Effect of Nutlin on the p53 RIME interactome in human MCF7 breast cancer cells

MCF7 ER+ breast cancer cells express wild-type p53, which is normally kept scarce by the ubiquitin ligase MDM2. Nutlin displaces p53 from MDM2, so p53 accumulates and activates its target genes. Chromatin-associated proteins near p53 were captured by RIME (formaldehyde crosslinking and anti-p53 immunoprecipitation) after 3 h of 5 µM Nutlin or DMSO vehicle and compared.

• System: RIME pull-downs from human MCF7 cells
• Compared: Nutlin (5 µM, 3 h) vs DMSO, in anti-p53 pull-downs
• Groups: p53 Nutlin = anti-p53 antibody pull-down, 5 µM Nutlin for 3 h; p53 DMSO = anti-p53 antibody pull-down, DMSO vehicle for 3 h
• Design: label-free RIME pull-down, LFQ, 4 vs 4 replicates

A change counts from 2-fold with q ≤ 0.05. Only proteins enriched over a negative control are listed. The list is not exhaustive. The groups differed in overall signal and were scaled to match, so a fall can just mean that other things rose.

Of 1065 proteins compared, 82 were higher and 3 lower in “p53 Nutlin” than in “p53 DMSO”.

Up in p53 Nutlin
symbol,accession,fold,replicates agreeing,q
TRIM24,O15164,26x,4/4,0.0003
POGZ,Q7Z3K3,13x,4/4,0.006
TP53BP1,Q12888,11x,4/4,0.0003
ADNP,Q9H2P0,11x,4/4,0.008
CUL9,Q8IWT3,10x,4/4,0.0003
WDHD1,O75717,7.5x,4/4,0.004
PRPF3,O43395,6.9x,4/4,0.004
BAZ1B,Q9UIG0,6.7x,4/4,0.006
SUPT6H,Q7KZ85,6.7x,4/4,0.03
TRIM33,Q9UPN9,6.5x,4/4,0.0003
GTF3C1,Q12789,6.4x,4/4,0.03
HNRNPUL1,Q9BUJ2,6.1x,4/4,0.004
XPO5,Q9HAV4,6.1x,4/4,0.005
NR2F2/NR2F1,P24468,5.9x,4/4,0.005
GMPS,P49915,5.9x,4/4,0.001
MTA2,O94776,5.3x,4/4,0.01
NELFA,Q9H3P2,5.2x,4/4,0.01
RBM3,P98179,5.1x,4/4,0.02
RXRA,P19793,4.8x,4/4,0.002
FAM50A,Q14320,4.8x,4/4,0.001
CLIC3,O95833,4.6x,4/4,0.006
USP7,Q93009,4.4x,4/4,0.004
DNMT1,P26358,4.4x,4/4,0.01
HCFC1,P51610,4.3x,4/4,0.007
MTA1,Q13330,4.3x,4/4,0.01
PDS5A,Q29RF7,4.3x,4/4,0.03
RPA2,P15927,4.2x,4/4,0.005
USP5,P45974,4.2x,4/4,0.006
PPM1G,O15355,4.2x,4/4,0.004
TCEA1,P23193,4.2x,4/4,0.02
SUPT5H,O00267,4.2x,4/4,0.01
RPA1,P27694,3.8x,4/4,0.006
MSH2,P43246,3.8x,4/4,0.009
GTF2I,P78347,3.7x,4/4,0.0004
GLRX3,O76003,3.6x,4/4,0.04
NOP56,O00567,3.5x,4/4,0.009
U2SURP,O15042,3.4x,4/4,0.02
DDB1,Q16531,3.3x,4/4,0.009
KDM1A,O60341,3.2x,4/4,0.02
PSMD5,Q16401,3.2x,4/4,0.009
TOP2B,Q02880,3x,4/4,0.05
MSH6,P52701,3x,4/4,0.02
NELFB,Q8WX92,3x,4/4,0.01
MCM5,P33992,3x,4/4,0.006
RCC2,Q9P258,2.9x,4/4,0.004
DEK,P35659,2.9x,4/4,0.03
CHERP,Q8IWX8,2.9x,4/4,0.02
SUPT16H,Q9Y5B9,2.8x,4/4,0.0006
PDS5B,Q9NTI5,2.8x,4/4,0.02
NANS,Q9NR45,2.8x,4/4,0.008
DDX42,Q86XP3,2.8x,4/4,0.01
RCOR1,Q9UKL0,2.7x,4/4,0.05
SMC1A,Q14683,2.7x,4/4,0.02
TKT,P29401,2.7x,4/4,0.01
GATAD2A,Q86YP4,2.7x,4/4,0.04
TP53,P04637,2.7x,4/4,0.006
PRKDC,P78527,2.6x,4/4,0.02
PAK2,Q13177,2.6x,3/3,0.04
MCM6,Q14566,2.6x,4/4,0.006
NUMA1,Q14980,2.6x,4/4,0.02
SMARCA4,P51532,2.6x,4/4,0.02
PPP4R3A,Q6IN85,2.5x,4/4,0.02
CD2BP2,O95400,2.5x,4/4,0.03
MCM4,P33991,2.5x,4/4,0.008
SART3,Q15020,2.5x,4/4,0.04
SMARCA5,O60264,2.5x,4/4,0.007
GTF3C5,Q9Y5Q8,2.4x,4/4,0.04
CPSF3,Q9UKF6,2.4x,4/4,0.03
CTBP2,P56545,2.4x,4/4,0.01
ANP32E,Q9BTT0,2.4x,4/4,0.009
XRCC5,P13010,2.3x,4/4,0.002
CSTF1,Q05048,2.3x,4/4,0.02
OTUB1,Q96FW1,2.3x,4/4,0.01
DNAJC9,Q8WXX5,2.3x,4/4,0.004
HMGB2,P26583,2.2x,4/4,0.02
TMPO,P42166,2.2x,4/4,0.004
HDAC1,Q13547,2.2x,4/4,0.006
BCLAF1,Q9NYF8,2.2x,4/4,0.01
SSB,P05455,2.1x,4/4,0.05
SNRNP40,Q96DI7,2.1x,4/4,0.03
CHD4,Q14839,2.1x,4/4,0.01
TRIM28,Q13263,2x,4/4,0.002

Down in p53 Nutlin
gene name,accession,fold,replicates agreeing,q
SQSTM1,Q13501,4x,4/4,0.007
RAVER1,Q8IY67,3.2x,4/4,0.006
PRRC2A,P48634,2.8x,3/3,0.02

Several proteins gained after Nutlin are established p53 partners or regulators, including TP53BP1, the deubiquitinase USP7, CUL9 and TRIM24, alongside chromatin factors such as NuRD subunits MTA1 and MTA2, DNMT1 and RXRA. Because Nutlin raises p53 levels, much of the gain likely reflects more p53 being captured on chromatin, and the vehicle pull-downs recover comparatively little protein.